TGGT1_318525 – Uncharacterized protein, Toxoplasma gondii

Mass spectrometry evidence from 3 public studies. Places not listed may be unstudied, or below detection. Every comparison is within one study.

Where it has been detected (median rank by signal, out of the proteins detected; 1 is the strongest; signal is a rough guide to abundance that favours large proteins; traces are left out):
  tachyzoites [no. 1400 of 4800 (2 studies, 1300 to 1600)]

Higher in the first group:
  RNA-binding-deficient TgPRO mutant vs wild-type TgPRO, both at ambient 21% oxygen, in Toxoplasma gondii tachyzoites (RH dKU80 background) complemented with TgPRO, grown in human fibroblasts and isolated: 1.7x (n=3)
  1% oxygen vs 21% oxygen, in parasites with wild-type TgPRO, in Toxoplasma gondii tachyzoites (RH dKU80 background) complemented with TgPRO, grown in human fibroblasts and isolated: 1.4x (n=3)